Homo sapiens Sodium-coupled neutral amino acid transporter 7 (SLC38A7) [Q9NVC3]

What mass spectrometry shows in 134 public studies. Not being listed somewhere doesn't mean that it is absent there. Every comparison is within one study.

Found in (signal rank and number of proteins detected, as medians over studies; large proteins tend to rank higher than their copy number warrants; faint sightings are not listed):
HUVEC-CS cells  #660 of 5900 (1 study)
IMR-90 cells  #800 of 7500 (1 study)
endothelial colony forming cells  #1100 of 8300 (1 study)
hepatocyte-like cells  #1200 of 3300 (1 study)
hepatic stellate cells  #1900 of 6400 (1 study)
valve interstitial cells  #2200 of 7600 (1 study)
microglia  #2200 of 7200 (1 study)
iPSC-derived macrophages  #2200 of 7200 (2 studies, 1400 to 3000)
iPSC-derived dopaminergic neurons  #2600 of 8800 (1 study)
iPSC-derived microglia  #2000 of 5000 (2 studies, 1300 to 2700)
patient-derived tumoroids  #2800 of 6600 (1 study)
dermal fibroblasts  #2800 of 6400 (3 studies, 2000 to 3300)
cholangiocytes  #3000 of 7500 (1 study)
monocyte-derived macrophages  #2600 of 5700 (4 studies, 2100 to 3400)
differentiated neural progenitor cells  #2700 of 5900 (1 study)
liver sinusoidal endothelial cells  #3000 of 6800 (1 study)
LS174T cells  #2800 of 6000 (1 study)
HL-60 cells  #2300 of 3800 (1 study)
macrophages  #2200 of 3600 (2 studies, 2000 to 2400)
THP-1 macrophages  #2800 of 5600 (2 studies, 2400 to 3200)
embryonic stem cells  #3200 of 7200 (1 study)
brain microvascular endothelial cells  #3200 of 6500 (2 studies, 3100 to 3400)
iPSC-derived astrocytes  #3300 of 6900 (3 studies, 3100 to 3500)
gingival fibroblasts (Homo sapiens with Human alphaherpesvirus 1)  #2900 of 5200 (1 study)
liver  #2900 of 4900 (2 studies, 2700 to 3000)
proximal tubular epithelial cells  #3200 of 6400 (1 study)
skeletal muscle myotubes  #2400 of 3600 (1 study)
neural progenitor cells  #3700 of 7500 (2 studies, 2800 to 4500)
glioblastoma  #3900 of 8300 (2 studies, 3200 to 4500)
kidney endothelial cells  #4100 of 8500 (1 study)
K562 cells  #3600 of 6400 (2 studies, 3100 to 4100)
LGG275 astrocytoma cells  #3300 of 5300 (1 study)
MIA PaCa-2 cells  #4000 of 7700 (2 studies, 3900 to 4100)
iPSC-derived cardiomyocytes  #4300 of 8800 (2 studies, 4200 to 4300)
cardiac endothelial cells  #4200 of 8400 (1 study)
aortic endothelial cells  #4300 of 8600 (1 study)
blood outgrowth endothelial cells  #4200 of 8300 (1 study)
liver endothelial cells  #4300 of 8400 (1 study)
prostate cancer cells  #4600 of 9600 (1 study)
fibroblasts  #3600 of 6100 (2 studies, 3000 to 4300)
lung endothelial cells  #4300 of 8500 (1 study)
skin  #3500 of 5400 (1 study)
K029A cells  #3800 of 6600 (1 study)
iPSC-derived endothelial cells  #3900 of 6700 (1 study)
MCF10A cells  #3800 of 6300 (1 study)
lentoid bodies  #4600 of 8700 (1 study)
brain endothelial cells  #4600 of 8500 (1 study)
HUVEC  #4300 of 7300 (2 studies, 4100 to 4600)
CD4+ T cells  #4500 of 7700 (1 study)
astrocytes  #3800 of 5600 (1 study)
MFM223 and MDA-MB-231 cells  #4300 of 6900 (1 study)
N/TERT-1 keratinocytes  #4400 of 6900 (1 study)
placenta barrier model  #4500 of 7000 (1 study)
induced pluripotent stem cells  #4800 of 7900 (8 studies, middle half 4100 to 4900)
induced neurons  #5100 of 8700 (2 studies, 3900 to 6400)
A549 cells  #4900 of 8000 (4 studies, 4800 to 6200)
iPSC-derived neurons  #4600 of 6900 (3 studies, 3500 to 5500)
SH-SY5Y cells  #4900 of 8000 (2 studies, 4500 to 5400)
retinal pigment epithelium  #4700 of 7100 (1 study)
Huh7 cells  #5500 of 9800 (3 studies, 3200 to 6000)
iPSC-derived neural cells  #5100 of 8300 (1 study)
Flp-In T-REx 293 cells  #5100 of 8300 (1 study)
kidney tubular epithelial cells  #5500 of 9200 (1 study)
A375 cells  #5500 of 9000 (1 study)
HCT116 cells  #5500 of 9000 (1 study)
BE(2)-C cells  #5200 of 7400 (1 study)
1321N1 cells  #6300 of 11000 (1 study)
HEK293T cells  #5400 of 7800 (3 studies, 3700 to 6700)
cultured cancer cells  #5700 of 8300 (1 study)
HEK293 cells  #5600 of 8100 (3 studies, 4200 to 7600)
HepG2 cells  #5700 of 8200 (3 studies, 2000 to 5800)
SK-MEL-28 cells  #6600 of 11000 (1 study)
T-REx-293 cells  #6100 of 8900 (1 study)
SW1463 cells  #6000 of 8600 (1 study)
PSN1 cells  #6100 of 8900 (1 study)
embryoid bodies  #6400 of 9500 (1 study)
LS180 cells  #7000 of 11000 (1 study)

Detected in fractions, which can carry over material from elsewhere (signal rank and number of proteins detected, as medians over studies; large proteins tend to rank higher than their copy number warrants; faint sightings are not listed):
A549 cells, late endosomes (Homo sapiens with Influenza A virus)  #430 of 7200 (1 study)
SK-N-AS cells, plasma membrane  #810 of 4400 (1 study)
HEK293T cells, lysosomes  #670 of 2700 (1 study)
A549 cells, early endosomes (Homo sapiens with Influenza A virus)  #1600 of 7400 (1 study)
IMR-90 cells, soluble fraction  #1900 of 7100 (1 study)

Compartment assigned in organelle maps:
Golgi apparatus, including endosome and lysosome  HCC827 cells, MCF7 cells, U251 cells
lysosome  liver, HEK293 cells, iNeurons

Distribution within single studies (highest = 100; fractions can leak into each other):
BT-549 cells 100, HCC1937 cells 75, HCC1187 cells 58, HCC1954 cells 54, down to MCF7 cells 35
SUM149PT cells 100, HCC1419 cells 83, MDA-MB-157 cells 75, BT-20 cells 71, down to MCF7 cells 42
hepatic stellate cells 100, Kupffer cells 51, liver sinusoidal endothelial cells 31, hepatocytes 4
SK-MEL-3 cells 100, G-361 cells 33, SH-4 cells 30, SK-MEL-1 cells 19, down to RPMI-7951 cells 11
NALM-16 cells 100, A3 cells 90, COG-LL-355h cells 88, TALL-104 cells 81, down to REH cells 22

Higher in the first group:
human 1BR3-hTERT immortalized fibroblasts | 6 Gy irradiation (48 h) vs untreated, in PBRM1 knockout cells | 1.7-fold (n=2)
human A549 lung adenocarcinoma cells | bleomycin (60 ug/mL, 72 h) vs DMSO control | 1.7-fold (n=5)
human ASC/TERT1 adipose-derived mesenchymal stem cells carrying an empty vector | osteogenic induction for 14 days vs growth medium (day 0), mock control cells | quantified only in mock day 14 (n=3)
primary human coronary artery endothelial cells cultured for 7 days | 1% O2 vs 20% O2 for 7 days | quantified only in 1% O2 (n=5)
cultured human cells (FamC set) | Torin plus ATR inhibitor vs Torin alone | 1.7-fold (n=4)
cultured human cells (FamB set) | Torin plus ATR inhibitor vs Torin alone | 1.6-fold (n=4)
human neural stem cells differentiated in culture for 14 days vs human neural stem cells in culture | 14 days of differentiation (PBS) vs undifferentiated | 2.2-fold (n=3)
human HCC827 lung adenocarcinoma cells | gefitinib-resistant HCC827/GR vs parental HCC827 | 3.1-fold (n=3)
human HCT116 cells with auxin-inducible degron-tagged UPF1 | auxin-induced UPF1 depletion (24 h) vs DMSO | 1.9-fold (n=4)
human HEK293 cells | SDHA knockout vs control | 1.7-fold (n=3)
human HEK293 wild-type cells | hypoxia (1% O2, 1 week) vs normoxia (21% O2) | 2-fold (n=3)
human HMC3 microglial cells | Torin2 (24 h) vs DMSO | 2.3-fold (n=3)
human HT-1080 fibrosarcoma cells | RSL3 vs vehicle (DMSO) | 1.4-fold (n=3)
NP-40-insoluble fraction of human IMR90 lung fibroblasts | replicative senescent vs proliferative | 1.6-fold (n=4)
total lysate of human IMR90 lung fibroblasts | replicative senescent vs proliferative | 1.6-fold (n=4)
human IMR90 lung fibroblasts | replicative senescence vs proliferative cells | 1.7-fold (n=4)
H9 human embryonic stem cells differentiating into induced neurons by NGN2 induction | day 12 vs day 0 of neuronal differentiation | 1.3-fold (n=2)
human iPSC-derived cells carrying doxycycline-inducible NGN2, cultured feeder-free | day 7 of neuronal induction vs undifferentiated iPSCs | 1.7-fold (n=3)
human iPSC-derived cells carrying doxycycline-inducible NGN2, cultured feeder-free | day 14 of neuronal induction vs undifferentiated iPSCs | 2.1-fold (n=3)
human induced pluripotent stem cells differentiated into keratinocytes in culture | day 17 of differentiation vs day 0 | 1.9-fold (n=5)
human Ff-I01 iPSCs differentiated into hepatocyte-like cells in 2D culture | day 7 of differentiation vs day 0 iPSCs | 2.5-fold (n=3)
human Ff-I01 iPSCs differentiated into hepatocyte-like cells in 2D culture | day 9 of differentiation vs day 0 iPSCs | 2.4-fold (n=3)
human Ff-I01 iPSCs differentiated into hepatocyte-like cells in 2D culture | day 11 of differentiation vs day 0 iPSCs | 2.1-fold (n=3)
human Ff-I01 iPSCs differentiated into hepatocyte-like cells in 2D culture | day 13 of differentiation vs day 0 iPSCs | 2.3-fold (n=3); this study has 2 more such comparisons
lysosomes isolated by Lyso-IP from human K562 CRISPRi cells (total lysosomal extract) | MYLIP knockdown vs non-targeting control | 1.5-fold (n=3)
human LNCaP cells grown in charcoal-stripped serum medium | 10 nM R1881 vs ethanol vehicle | 1.5-fold (n=3)
human MDA-MB-231 breast cancer cells | palbociclib (7 days) vs DMSO, in serum-containing medium | 2.1-fold (n=2)
human MDA-MB-231 breast cancer cells | palbociclib (7 days) vs DMSO, serum-free medium for the last 24 h | 2-fold (n=3)
human PANC-1 pancreatic cancer cells | RMC-7977 (168 h) vs DMSO | 5.4-fold (n=3)
human ReNcell neural stem cells differentiated into neurons | day 3 vs day 0 of neuronal induction, 2D culture | 1.7-fold (n=2)
human ReNcell neural stem cells differentiated into neurons | day 18 vs day 0 of neuronal induction, 2D culture | 1.6-fold (n=2)
human ReNcell neural stem cells differentiated into neurons | day 18 vs day 0 of neuronal induction, 3D culture | 1.4-fold (n=2)
human SH-SY5Y neuroblastoma cells | differentiated vs undifferentiated, wild type | 1.8-fold (n=3)
human SH-SY5Y neuroblastoma cells | differentiation for 10 days vs undifferentiated, wild type | 2.9-fold (n=3)
human SK-N-BE2 neuroblastoma cells expressing Cas9 | MPP8 knockout vs non-targeting control | quantified only in MPP8 knockout (n=3)
PMA-differentiated human THP-1 macrophages vs human THP-1 cells | PMA-differentiated M0 macrophages vs undifferentiated THP-1 monocytes | 5.6-fold (n=3)

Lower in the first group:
human A549 cells | influenza A virus infection (18 h) vs mock | 1.6-fold (n=3)
primary human brain astrocytes cultured from healthy cortical tissue | SARS-CoV-2 infection vs mock | 1.3-fold (n=3)
primary human brain astrocytes cultured from healthy cortical tissue | HIV-1 and SARS-CoV-2 co-infection vs mock | 1.3-fold (n=3)
human Caco-2 cells | TNFa-mix vs untreated | 1.6-fold (n=6)
lysosomes purified from human HEK293T cells | LYSET knockout vs wild type | 1.9-fold (n=3)
immature hepatocytes (day 16 of differentiation) derived from human embryonic stem cells | HNF4A DNA-binding domain deletion vs wild type, at day 16 | 2.2-fold (n=4)
human hiPSC-derived Ngn2-induced neurons vs human hiPSCs | Ngn2-induced neurons (18 days) vs hiPSCs | 1.9-fold (n=2)
human induced pluripotent stem cells 201B7 vs human dermal fibroblasts HDF1388 in culture | iPSC 201B7 vs parental dermal fibroblasts | 2.5-fold (n=3)
human induced pluripotent stem cells differentiated into keratinocytes in culture | passage 0 vs day 17 of differentiation | 2-fold (n=5)
human K029A melanoma cells | chronic BRAF-inhibitor resistant vs parental, both DMSO-treated | 2.4-fold (n=3)
lysosomes isolated by Lyso-IP from human K562 CRISPRi cells (total lysosomal extract) | ATP6V1E1 knockdown vs non-targeting control | 1.6-fold (n=3)
membrane proteins from human lung adenocarcinoma cell lines | CL1-5 cell line vs CL1-0 cell line | 1.5-fold (n=3)
in vitro polarized macrophages derived from blood monocytes of healthy donors | M1 polarization (LPS + IFN-gamma) vs M2 polarization (IL-4 + IL-13) | 3-fold (n=3)
human NCI-H1944 lung adenocarcinoma cells | IFN-γ (24 h) vs no IFN-γ, both with PTP4A1 siRNA | 1.4-fold (n=3)
human PC3 prostate cancer cells vs human RWPE-1 benign prostate epithelial cells | PC3 prostate cancer cells vs benign RWPE-1 cells, both in MEM | 1.6-fold (n=3)
human induced pluripotent stem cell-derived retinal pigment epithelium monolayers | 48 h after enzymatic dissociation vs undissociated monolayer | 1.5-fold (n=3)

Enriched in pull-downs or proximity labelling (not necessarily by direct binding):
anti-FLAG pull-downs from human HaCaT keratinocytes expressing FLAG-tagged dengue virus envelope protein | wild-type envelope pull-down vs control pull-down | quantified only in HaCaT WT E (n=3)
anti-FLAG pull-downs from human HaCaT keratinocytes expressing FLAG-tagged dengue virus envelope protein | E273T envelope pull-down vs control pull-down | quantified only in HaCaT E273T (n=3)
anti-FLAG pull-downs from human Huh7 cells expressing FLAG-tagged dengue virus envelope protein | wild-type envelope pull-down vs control pull-down | quantified only in Huh7 WT E (n=3)
anti-FLAG pull-downs from human Huh7 cells expressing FLAG-tagged dengue virus envelope protein | E273T envelope pull-down vs control pull-down | quantified only in Huh7 E273T (n=3)

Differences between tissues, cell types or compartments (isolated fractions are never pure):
Homo sapiens A549 cells | late vs early endosomes, infected without amphotericin B | 5.8-fold higher (n=3)
Homo sapiens foreskin fibroblasts | nuclear vs cytoplasmic fraction, mock-infected | 3.3-fold lower (n=3)
Homo sapiens | immortalized HCMEC/D3 cells vs primary HBMVEC | 2.1-fold lower (n=3)
Homo sapiens | hepatic stellate cells vs hepatocytes | 26-fold higher (n=3)
Homo sapiens | liver sinusoidal endothelial cells vs hepatocytes | 8.5-fold higher (n=3)

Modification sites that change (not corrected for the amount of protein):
S28 phosphorylation (Q9NVC3): human ACHN kidney cancer cells with RICTOR shRNA vs human ACHN kidney cancer cells with scrambled shRNA | RICTOR shRNA vs scrambled shRNA, both not irradiated | 2.2-fold higher (n=4)
S28 phosphorylation (Q9NVC3): human cardiac myocytes (HCM) in culture | 10% serum (10 min) vs untreated | 1.8-fold higher (n=4)
S28 phosphorylation (Q9NVC3): human RPE1 epithelial cells | DYRK1B-SFB overexpression (doxycycline, 36 h) vs DYRK1B control line | 2.7-fold higher (n=2)